# Dync1i2 Cytoplasmic dynein 1 intermediate chain 2, Rattus norvegicus

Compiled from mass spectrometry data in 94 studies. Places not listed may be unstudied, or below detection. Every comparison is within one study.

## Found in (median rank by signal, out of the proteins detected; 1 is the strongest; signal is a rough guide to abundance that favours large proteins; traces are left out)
- PC12 cells	#320 of 3600 (3 studies, 260 to 2000)
- spermatocytes	#520 of 4300 (1 study)
- spermatids	#530 of 4200 (1 study)
- NR8383 cells	#690 of 6000 (1 study)
- INS-1 cells	#640 of 5000 (1 study)
- cultured neuronal cells	#730 of 6300 (1 study)
- lung	#700 of 5100 (3 studies, 660 to 1500)
- cardiac fibroblasts	#580 of 2800 (1 study)
- trigeminal ganglion	#770 of 4800 (1 study)
- testis	#660 of 3000 (4 studies, 630 to 1000)
- visual cortex	#530 of 1900 (1 study)
- cortical neurons	#760 of 3300 (2 studies, 660 to 860)
- INS-1 832/13 cells	#750 of 3200 (1 study)
- neurointermediate lobe of pituitary	#1100 of 7400 (2 studies, 630 to 1700)
- kidney tubules	#1000 of 5900 (1 study)
- retina	#370 of 690 (1 study)
- cardiomyocytes	#890 of 4000 (3 studies, 480 to 1200)
- heart ventricle	#660 of 2100 (1 study)
- spleen	#740 of 2600 (1 study)
- skeletal muscle	#750 of 2600 (2 studies, 620 to 880)
- muscle	#570 of 1400 (1 study)
- lateral septum	#940 of 3800 (1 study)
- glomerulus	#1200 of 6200 (1 study)
- kidney	#980 of 4000 (6 studies, 880 to 2500)
- left ventricle	#1200 of 5400 (1 study)
- Sertoli cells	#1100 of 4400 (1 study)
- ovary	#820 of 2400 (1 study)
- submandibular gland	#1100 of 4700 (1 study)
- right atrium	#1300 of 5700 (1 study)
- left atrium	#1300 of 5600 (1 study)
- oligodendrocyte precursor cells	#1000 of 3400 (1 study)
- INS-1E cells	#1400 of 6300 (2 studies, 1200 to 1600)
- cardiomyocyte-neuron co-culture	#880 of 2500 (1 study)
- heart	#1000 of 3200 (10 studies, middle half 720 to 1200)
- right ventricle	#1300 of 5300 (1 study)
- cerebral cortex	#1200 of 3900 (1 study)
- medial prefrontal cortex	#1200 of 4500 (1 study)
- cerebellar white matter	#1300 of 4900 (1 study)
- colon	#820 of 1800 (1 study)
- thymus	#1200 of 3800 (1 study)
- brain	#1200 of 3300 (7 studies, 880 to 1800)
- cochlea	#960 of 2000 (1 study)
- cerebellum molecular layer	#1500 of 5100 (1 study)
- neocortex	#1200 of 3300 (1 study)
- astrocytes	#1300 of 3700 (1 study)
- hippocampus	#1500 of 4400 (9 studies, middle half 1400 to 1700)
- bone marrow mesenchymal stromal cells	#2000 of 7300 (1 study)
- spinal cord	#1800 of 5500 (4 studies, 770 to 4600)
- RCS cells	#1400 of 3400 (1 study)
- spinal dorsal horn	#1100 of 1700 (1 study)
- nucleus accumbens	#2000 of 5900 (2 studies, 1500 to 2500)
- liver	#1700 of 3600 (8 studies, middle half 1400 to 2100)
- heart left ventricle	#1600 of 3300 (4 studies, 1400 to 1800)
- prostate	#1800 of 3900 (1 study)
- medial amygdala	#1900 of 4500 (1 study)
- atrial cardiomyocytes	#1900 of 4400 (1 study)
- primitive heart tube	#2500 of 7100 (1 study)
- heart primordium	#2500 of 7200 (1 study)
- R28 cells	#2100 of 4200 (1 study)
- frontal cortex	#2800 of 5800 (2 studies, 1700 to 3900)

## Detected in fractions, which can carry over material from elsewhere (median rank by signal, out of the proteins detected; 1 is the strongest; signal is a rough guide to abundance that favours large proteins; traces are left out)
- cultured neuronal cells, culture medium	#92 of 2900 (1 study)
- spermatids, manchette	#240 of 1700 (1 study)
- INS-1E cells, cytoplasm	#590 of 6800 (1 study)
- PC12 cells, culture medium	#400 of 1600 (2 studies, 240 to 560)
- INS-1E cells, nucleus	#1100 of 9300 (1 study)
- brain, synaptic vesicles	#760 of 3200 (1 study)
- hippocampus, synaptoneurosomes	#990 of 3800 (1 study)
- L6 myoblasts, membranes	#1400 of 6200 (1 study)
- liver, microsomes	#1600 of 5400 (1 study)
- INS-1E cells, membranes	#2600 of 9300 (1 study)

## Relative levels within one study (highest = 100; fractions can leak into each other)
- testis 100, lung 94, skeletal muscle 91, heart 84, down to liver 35
- fractions of INS-1E cells: cytoplasm 100, nucleus 45, whole 33, membranes 10

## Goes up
- 7-day myotubes vs undifferentiated myoblasts — membrane-enriched fraction of rat L6 myoblast cell line differentiated into myotubes — 1.5-fold (n=3)

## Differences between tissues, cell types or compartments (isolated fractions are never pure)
- synaptic vesicle fraction vs synaptosome fraction — Rattus norvegicus brain — 3.9-fold lower (n=3)
- brain vs liver — Rattus norvegicus — 1.9-fold higher (n=3)
- cardiac fibroblasts vs cardiomyocytes — Rattus norvegicus — 1.8-fold higher (n=3)
- defect callus with scaffold vs contralateral bone, non-diabetic rats, 21 days — femoral bone tissue of rats — 1.3-fold higher (n=4)
- defect callus with scaffold vs contralateral bone, diabetic rats, 21 days — femoral bone tissue of rats — 1.4-fold higher (n=4)
- cytoplasm vs total lysate — Rattus norvegicus INS-1E cells — 2.2-fold higher (n=3)
- membrane fraction vs total lysate — Rattus norvegicus INS-1E cells — 3.9-fold lower (n=3)
- kidney vs liver — Rattus norvegicus — 1.6-fold higher (n=3)
- liver vs brain — Rattus norvegicus — 2.3-fold lower (n=8, technical repeats)
- skeletal muscle vs liver, both fresh frozen — Rattus norvegicus — 2.6-fold higher (n=4)
- testis vs liver, both fresh frozen — Rattus norvegicus — 3-fold higher (n=4)
- testis vs liver — Rattus norvegicus — 2.3-fold higher (n=3)

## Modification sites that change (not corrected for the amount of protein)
- S101 phosphorylation (Q62871): thapsigargin vs untreated — differentiated rat L6 myotubes — 3-fold higher (n=4)
- S92 phosphorylation (Q62871): thapsigargin vs untreated — differentiated rat L6 myotubes — 2.8-fold higher (n=4)
- S92 phosphorylation (Q62871): hyperosmotic stress vs untreated — differentiated rat L6 myotubes — 2.3-fold higher (n=3)
- S97 phosphorylation (Q62871): thapsigargin vs untreated — differentiated rat L6 myotubes — 1.7-fold higher (n=4)